**si:dkey-228a15.1 – Si:dkey-228a15.1, Danio rerio**

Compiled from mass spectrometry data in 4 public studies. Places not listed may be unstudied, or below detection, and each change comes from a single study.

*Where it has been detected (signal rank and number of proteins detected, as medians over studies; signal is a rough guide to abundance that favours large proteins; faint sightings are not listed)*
PAC2 cells	rank 2100 of 6400 (1 study)
ventricle	rank 2000 of 5000 (1 study)
atrium	rank 2100 of 5300 (1 study)
larval trunk	rank 3000 of 5700 (1 study)
larva	rank 4100 of 6000 (1 study)